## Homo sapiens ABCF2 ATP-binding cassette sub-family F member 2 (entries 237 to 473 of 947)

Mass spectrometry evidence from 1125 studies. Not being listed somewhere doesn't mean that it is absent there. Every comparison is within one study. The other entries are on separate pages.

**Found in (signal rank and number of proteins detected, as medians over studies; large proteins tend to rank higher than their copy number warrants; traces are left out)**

* PNT1A cells — no. 1200 of 5300 (1 study)
* MelJuSo cells — no. 1200 of 5000 (2 studies, 1000 to 1400)
* T cells — no. 1100 of 4400 (5 studies, 720 to 2100)
* RPE1 cells — no. 930 of 3000 (5 studies, 730 to 1400)
* prostate cancer cells — no. 1400 of 7100 (3 studies, 930 to 2500)
* A549-ACE2 cells (Homo sapiens with Severe acute respiratory syndrome-related coronavirus) — no. 1300 of 5700 (1 study)
* endothelial colony forming cells — no. 1500 of 8300 (1 study)
* aortic endothelial cells — no. 1300 of 6100 (2 studies, 1300 to 1400)
* CCRF-CEM cells — no. 1000 of 3600 (1 study)
* Caco-2 cells — no. 1300 of 5700 (4 studies, 1100 to 1600)
* SU.86.86 cells — no. 1500 of 7900 (1 study)
* gastric cancer cell lines — no. 1500 of 7500 (1 study)
* MOLT-16 cells — no. 1000 of 3400 (1 study)
* fibroblasts — no. 1300 of 5700 (6 studies, 480 to 1600)
* liver sinusoidal endothelial cells — no. 1400 of 6800 (1 study)
* T24 cells — no. 1100 of 4400 (4 studies, 910 to 1600)
* mesenchymal stem cells — no. 1200 of 4800 (4 studies, 310 to 1900)
* tumor — no. 1400 of 6200 (1 study)
* induced pluripotent stem cells — no. 1500 of 7500 (16 studies, middle half 1200 to 1600)
* HEL92.1.7 cells — no. 1300 of 5800 (1 study)
* Burkitt lymphoma tumor — no. 1200 of 4900 (1 study)
* MKN cells — no. 820 of 2200 (1 study)
* patient-derived tumoroids — no. 1400 of 6600 (1 study)
* SK-HEP-1 cells — no. 1100 of 3600 (1 study)
* Huh1 cells — no. 1400 of 5900 (2 studies, 1300 to 1400)
* P12-ICHIKAWA cells — no. 1000 of 3300 (1 study)
* blood outgrowth endothelial cells — no. 1600 of 8300 (1 study)
* acute myeloid leukemia cells — no. 1200 of 4300 (1 study)
* NCI-H2030 cells — no. 1300 of 5600 (2 studies, 1100 to 1600)
* hESC-derived organoids — no. 1500 of 7200 (1 study)
* H441 cells — no. 1600 of 7600 (3 studies, 1200 to 2000)
* SQ20B cells — no. 1000 of 3200 (1 study)
* liver endothelial cells — no. 1600 of 8400 (1 study)
* trophectoderm stem cells — no. 980 of 3000 (1 study)
* Calu-3 cells (Homo sapiens with Severe acute respiratory syndrome coronavirus 2) — no. 1600 of 7400 (4 studies, 880 to 2200)
* LX-2 cells — no. 1500 of 7300 (2 studies, 1400 to 1700)
* OVCAR-8 cells — no. 1400 of 6000 (3 studies, 1100 to 1700)
* MEG-01 cells — no. 1600 of 7300 (2 studies, 1000 to 2100)
* A2780 cells — no. 1600 of 7300 (3 studies, 1500 to 1700)
* THP-1 cells — no. 1200 of 4400 (19 studies, middle half 1000 to 1600)
* H226 cells — no. 1000 of 3100 (1 study)
* iPSC-derived neuronal cells — no. 1600 of 7600 (1 study)
* lentoid bodies — no. 1700 of 8700 (1 study)
* endothelial cells — no. 1200 of 4300 (1 study)
* LN-18 cells — no. 880 of 2300 (1 study)
* SK-BR-3 cells — no. 1400 of 5600 (3 studies, 860 to 2600)
* HMC3 cells — no. 1700 of 8100 (2 studies, 1600 to 1700)
* iPSC-derived astrocytes (Homo sapiens with JC polyomavirus) — no. 1600 of 7600 (1 study)
* HEK293A cells — no. 1200 of 4400 (1 study)
* Huh7 cells (Homo sapiens with Severe acute respiratory syndrome coronavirus 2) — no. 1400 of 5900 (2 studies, 980 to 1900)
* BxPC-3 cells — no. 1100 of 3300 (3 studies, 700 to 1100)
* H4 neuroglioma cells — no. 1100 of 3500 (1 study)
* pleura — no. 1400 of 5500 (1 study)
* Hep3B2.1-7 cells — no. 1500 of 6600 (1 study)
* U2OS cells — no. 1300 of 5000 (19 studies, middle half 1000 to 1800)
* 22Rv1 cells — no. 1400 of 5100 (8 studies, middle half 1200 to 1500)
* dermal lymphatic endothelial cells — no. 1300 of 4600 (1 study)
* cerebral organoids — no. 1600 of 6800 (5 studies, 960 to 2900)
* cardiac endothelial cells — no. 1800 of 8400 (1 study)
* pericytes — no. 1500 of 6500 (1 study)
* KM12SM cells — no. 1600 of 6700 (1 study)
* PEER cells — no. 1100 of 3400 (1 study)
* HaCaT cells — no. 1300 of 4900 (6 studies, 780 to 2000)
* NCI-H23 cells — no. 1400 of 5400 (2 studies)
* A431/CCKBR cells — no. 1100 of 3500 (1 study)
* HK-2 cells (Homo sapiens with Severe acute respiratory syndrome coronavirus 2) — no. 1300 of 4300 (1 study)
* SEM cells — no. 1700 of 8100 (1 study)
* SKOV3-IP1 cells — no. 1500 of 6300 (1 study)
* ME-1 cells — no. 1500 of 5800 (1 study)
* SK-MEL-2 cells — no. 1600 of 6600 (1 study)
* SH-SY5Y cells — no. 1600 of 7100 (15 studies, middle half 950 to 1900)
* SW1463 cells — no. 1800 of 8600 (1 study)
* osteoblasts — no. 1600 of 7100 (1 study)
* SK-N-BE(2)-C cells — no. 1300 of 4700 (1 study)
* H460 cells — no. 1300 of 4800 (2 studies, 940 to 1800)
* HFFF2 cells — no. 1600 of 6700 (1 study)
* SeAx cells — no. 1200 of 3500 (1 study)
* 786-O cells — no. 910 of 2200 (1 study)
* PSN1 cells — no. 1800 of 8900 (1 study)
* AC16 cells (Homo sapiens with Severe acute respiratory syndrome coronavirus 2) — no. 1300 of 4400 (1 study)
* Ishikawa cells — no. 1400 of 5400 (2 studies, 910 to 2000)
* DU145 cells — no. 1600 of 6200 (2 studies, 1200 to 2000)
* Caki-2 cells — no. 1100 of 3300 (1 study)
* Calu-3 cells — no. 1700 of 7400 (2 studies, 1500 to 1900)
* SW48 cells — no. 1200 of 3400 (1 study)
* Caco-2 cells (Homo sapiens with Severe acute respiratory syndrome coronavirus 2) — no. 1400 of 5100 (4 studies, 1100 to 1800)
* epidermis of skin equivalent — no. 1200 of 3700 (1 study)
* bone marrow mesenchymal stem cells — no. 1500 of 5500 (2 studies, 1100 to 1900)
* IMR-32 cells — no. 1100 of 3200 (1 study)
* HPB-ALL cells — no. 1100 of 3200 (1 study)
* limbal epithelial stem cells — no. 1300 of 4100 (1 study)
* OVSAHO cells — no. 1400 of 5000 (1 study)
* C1R cells — no. 960 of 2200 (1 study)
* coronary artery endothelial cells — no. 1400 of 4700 (3 studies, 1300 to 1900)
* SGBS preadipocytes — no. 1000 of 2600 (1 study)
* SCC-25 cells — no. 1200 of 3300 (1 study)
* hematopoietic stem cells — no. 1200 of 3500 (1 study)
* OCI cells — no. 1100 of 2900 (1 study)
* SF188 cells — no. 1100 of 2800 (1 study)
* HSC-6 cells — no. 1200 of 3200 (1 study)
* QBI-293 cells — no. 1700 of 7000 (1 study)
* Flp-In T-REx 293 cells — no. 1900 of 8300 (1 study)
* BT-474 cells — no. 1600 of 5800 (4 studies, 690 to 1800)
* MUTZ-3 cells — no. 1300 of 4200 (1 study)
* RD cells — no. 1800 of 7700 (2 studies, 1700 to 1900)
* MCF10A cells — no. 1700 of 6300 (7 studies, 610 to 2300)
* RPTEC/TERT1 cells — no. 1200 of 3300 (2 studies, 1100 to 1300)
* AsPC-1 cells — no. 1500 of 5300 (2 studies, 1200 to 1800)
* SCaBER cells — no. 1500 of 5400 (1 study)
* iPSC-derived myoblasts — no. 1600 of 5700 (1 study)
* ovarian tumor — no. 1800 of 7300 (3 studies, 1700 to 2900)
* Capan-2 cells — no. 1300 of 3700 (2 studies, 1200 to 1300)
* umbilical vein endothelial cells — no. 1500 of 5400 (5 studies, 1100 to 1900)
* DKFZ-BT40 cells — no. 1600 of 5600 (1 study)
* KYSE-270 cells — no. 1900 of 8300 (1 study)
* MCF-7 cells — no. 1400 of 4600 (32 studies, middle half 1100 to 1700)
* AGS cells — no. 1500 of 5300 (3 studies, 1400 to 2100)
* MDA-MB-415 cells — no. 1400 of 4000 (1 study)
* blood platelets — no. 1400 of 4100 (1 study)
* keratinocytes — no. 1400 of 4100 (6 studies, 930 to 2100)
* SiHa cells — no. 810 of 1400 (1 study)
* Hs 766T cells — no. 1100 of 2700 (1 study)
* OMM2.5 cells — no. 1200 of 3400 (1 study)
* CD4+ T cells — no. 1500 of 5200 (4 studies, 1000 to 1700)
* SK-MEL-28 cells — no. 1800 of 7000 (2 studies, 1700 to 1900)
* activated CD4+ T cells — no. 1300 of 3400 (1 study)
* BEAS-2B cells — no. 1400 of 4400 (2 studies, 530 to 2300)
* pericytes (Homo sapiens with Human immunodeficiency virus 1 with Severe acute respiratory syndrome coronavirus 2) — no. 1700 of 6500 (1 study)
* HLE-B3 cells — no. 1500 of 4600 (1 study)
* SUP-T1 cells — no. 1100 of 2700 (2 studies, 1000 to 1200)
* MKN45 cells — no. 1100 of 2400 (1 study)
* epithelial cells — no. 1200 of 2900 (1 study)
* placenta barrier model — no. 1800 of 7000 (1 study)
* HFE145 cells — no. 1100 of 2400 (1 study)
* skin fibroblasts — no. 1400 of 4300 (8 studies, middle half 1300 to 1700)
* Merkel cell carcinoma xenograft tumor (Homo sapiens with Mus musculus) — no. 2300 of 11000 (1 study)
* retinal pigment epithelium — no. 1900 of 7100 (1 study)
* lung microvascular endothelial cells — no. 1500 of 4600 (1 study)
* VL-17A cells — no. 1700 of 6100 (1 study)
* KARPAS-45 cells — no. 1300 of 3400 (1 study)
* brain microvascular endothelial cells — no. 1600 of 4900 (5 studies, 1500 to 2000)
* gingival fibroblasts (Homo sapiens with Human alphaherpesvirus 1) — no. 1600 of 5200 (1 study)
* BE(2)-C cells — no. 1600 of 5400 (2 studies, 1600 to 1700)
* PL45 cells — no. 1100 of 2500 (1 study)
* iPSC-derived cardiomyocytes — no. 1800 of 6200 (5 studies, 1600 to 3500)
* neural stem cells — no. 2100 of 8400 (2 studies, 1900 to 2200)
* DLD-1 cells — no. 1400 of 3800 (9 studies, middle half 1000 to 1500)
* HPDE cells — no. 1100 of 2500 (1 study)
* HSB-2 cells — no. 1300 of 3300 (1 study)
* PANC-1 and stellate cell co-culture — no. 1100 of 2200 (1 study)
* JHOC-5 cells — no. 1900 of 6900 (2 studies, 1800 to 1900)
* HD-MB03 cells — no. 1500 of 4300 (2 studies, 1100 to 1900)
* Hs68 cells — no. 770 of 1200 (1 study)
* glioblastoma cells — no. 1800 of 6400 (5 studies, 260 to 3000)
* AML blasts — no. 1700 of 5800 (2 studies, 130 to 3300)
* COR-L24 cells — no. 2100 of 8500 (1 study)
* pericytes (Homo sapiens with Severe acute respiratory syndrome coronavirus 2) — no. 1800 of 6500 (1 study)
* SKM-1 cells — no. 1800 of 6000 (1 study)
* CHME3 cells — no. 1400 of 3800 (1 study)
* bone marrow plasma cells — no. 1600 of 4900 (2 studies, 1400 to 1800)
* iPSC-derived neural cells — no. 2100 of 8300 (1 study)
* HPAC cells — no. 1500 of 4300 (2 studies)
* synovial fibroblasts — no. 1800 of 6000 (1 study)
* BJ fibroblasts — no. 1200 of 2500 (1 study)
* dermal fibroblasts — no. 1700 of 5300 (10 studies, middle half 1300 to 2300)
* IGROV1 cells — no. 1700 of 5200 (1 study)
* low-grade serous ovarian carcinoma cell lines — no. 1700 of 5500 (1 study)
* H1975 cells — no. 1300 of 3000 (1 study)
* ACH-3P cells — no. 1200 of 2600 (1 study)
* astrocytes (Homo sapiens with Severe acute respiratory syndrome coronavirus 2) — no. 1800 of 5600 (1 study)
* NCI-H292 cells — no. 1800 of 6000 (1 study)
* CaOV3 cells — no. 1700 of 5000 (1 study)
* HCT-15 cells — no. 1800 of 5900 (2 studies, 560 to 3100)
* TIG-3 cells — no. 2000 of 6700 (1 study)
* myotubes — no. 1700 of 4800 (1 study)
* Huh7 xenograft tumor (Homo sapiens with Mus musculus) — no. 1600 of 4400 (1 study)
* SNU-387 cells — no. 1900 of 6300 (2 studies, 1800 to 2000)
* NT2-D1 cells — no. 1700 of 4800 (1 study)
* ABC-1 cells — no. 1400 of 3300 (1 study)
* KGN cells — no. 1500 of 4100 (3 studies, 1100 to 1600)
* prefrontal cortex — no. 2200 of 8500 (1 study)
* bronchial epithelial cells (Homo sapiens with Severe acute respiratory syndrome-related coronavirus) — no. 1800 of 5400 (1 study)
* iPSC-derived cardiac cells — no. 2000 of 6800 (1 study)
* organotypic epidermis — no. 2000 of 6700 (1 study)
* glioblastoma primary cells — no. 1400 of 3200 (1 study)
* 143B cells — no. 1600 of 4500 (1 study)
* LOUCY cells — no. 1500 of 3600 (1 study)
* nasal mucosa — no. 1500 of 4000 (1 study)
* SaOS-2 cells — no. 1800 of 5400 (2 studies, 1700 to 1900)
* bronchial epithelial cells (Homo sapiens with Severe acute respiratory syndrome coronavirus 2) — no. 1800 of 5400 (1 study)
* bronchial epithelial cells — no. 1800 of 5500 (1 study)
* telencephalic organoids — no. 1900 of 5900 (1 study)
* pancreatic stellate cells — no. 1600 of 4200 (1 study)
* colorectal cancer organoids — no. 1900 of 6200 (3 studies, 500 to 2100)
* THP-1 macrophages — no. 1700 of 4800 (8 studies, middle half 1400 to 2000)
* vertebra bone marrow — no. 1800 of 5400 (1 study)
* heart left ventricle — no. 2000 of 6800 (2 studies, 1600 to 2400)
* HK-2 cells — no. 1700 of 4600 (2 studies, 400 to 3000)
* SET-2 cells — no. 1900 of 5900 (1 study)
* adipose-derived stem cells — no. 1400 of 3100 (1 study)
* stratum corneum — no. 1500 of 3500 (1 study)
* SK-N-SH cells (Homo sapiens with Japanese encephalitis virus) — no. 1400 of 3200 (1 study)
* astrocytes (Homo sapiens with Human immunodeficiency virus 1 with Severe acute respiratory syndrome coronavirus 2) — no. 1900 of 5600 (1 study)
* Mast97 cells — no. 2400 of 8700 (1 study)
* HepG2 cells — no. 2100 of 7000 (16 studies, middle half 1700 to 2300)
* H1688 cells — no. 1200 of 2200 (1 study)
* T47D cells — no. 1800 of 4800 (7 studies, 640 to 2300)
* AML cells — no. 1900 of 5800 (4 studies, 240 to 3400)
* SK-N-SH cells (Homo sapiens with West Nile virus) — no. 1400 of 3200 (1 study)
* OE33 cells — no. 1700 of 4600 (2 studies, 1200 to 2200)
* neural progenitor cells — no. 2200 of 7300 (3 studies, 1600 to 2400)
* germinal vesicle oocytes — no. 2000 of 6000 (1 study)
* LUHMES cells — no. 1700 of 4700 (2 studies, 1200 to 2300)
* mammary xenograft tumor (Homo sapiens with Mus musculus) — no. 2300 of 8100 (1 study)
* medulloblastoma tumor — no. 2300 of 8300 (1 study)
* lung — no. 1900 of 5800 (3 studies, 1800 to 3300)
* LS174T cells — no. 1800 of 4700 (2 studies, 1300 to 2200)
* skeletal muscle fibers — no. 1500 of 3200 (1 study)
* bone marrow mesenchymal stromal cells — no. 1800 of 4800 (2 studies, 1500 to 2100)
* iPSC-derived astrocytes — no. 2100 of 6800 (4 studies, 1000 to 3500)
* OE19 cells — no. 1500 of 3200 (1 study)
* HPAF-II cells — no. 1600 of 3800 (2 studies, 1500 to 1700)
* MAST109 cells — no. 2400 of 8700 (1 study)
* C-28/I2 cells — no. 1600 of 3800 (1 study)
* NLF cells — no. 1600 of 3600 (1 study)
* CD8+ T cells — no. 1400 of 2900 (1 study)
* RCC4 cells — no. 2100 of 6300 (1 study)
* femoral artery — no. 1600 of 3600 (1 study)
* HFF-1 cells — no. 1800 of 4700 (4 studies, 1100 to 2300)
* IMR-90 cells — no. 2300 of 7500 (1 study)
* TT cells — no. 2400 of 8100 (1 study)
* HSMM-C3 cells — no. 1700 of 4100 (1 study)
* diffuse intrinsic pontine glioma cells — no. 1500 of 3300 (1 study)
* imBMEP-A cells — no. 1600 of 3500 (1 study)
* pelvis bone marrow — no. 2000 of 5500 (1 study)
* iPSC-derived microglia — no. 2200 of 6700 (2 studies, 1500 to 2900)
* iPSC-derived cardiomyocyte differentiation culture — no. 1800 of 4400 (1 study)